**Staphylococcus aureus SAUSA300_0618 – ABC transporter, substrate-binding protein**

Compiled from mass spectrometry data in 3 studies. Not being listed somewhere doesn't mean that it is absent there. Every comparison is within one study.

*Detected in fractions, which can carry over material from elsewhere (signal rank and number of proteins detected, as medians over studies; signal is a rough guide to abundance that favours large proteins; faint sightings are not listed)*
  cultured cells, culture medium [#79 of 950 (2 studies, 72 to 86)]

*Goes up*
  6 h vs 3 h of growth, in cells of Staphylococcus aureus USA300 LAC grown in TSB: 1.7× (n=4)
  16 h vs 3 h of growth, in cells of Staphylococcus aureus USA300 LAC grown in TSB: 2.8× (n=4)
  6 h vs 3 h of growth, in secreted proteins from Staphylococcus aureus USA300 LAC cultures grown in TSB: 6.3× (n=4)
  16 h vs 3 h of growth, in secreted proteins from Staphylococcus aureus USA300 LAC cultures grown in TSB: 4.3× (n=4)

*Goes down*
  xdrA mutant vs wild type, mid-exponential phase (5 h), in secreted proteins (TCA-precipitated culture supernatant) of Staphylococcus aureus USA300 LAC grown in TSB for 5 h: 2× (n=3)
  cefazolin (16 µg/mL) vs untreated, in Staphylococcus aureus USA300 JE2 cultures in BHI broth: 1.6× (n=3)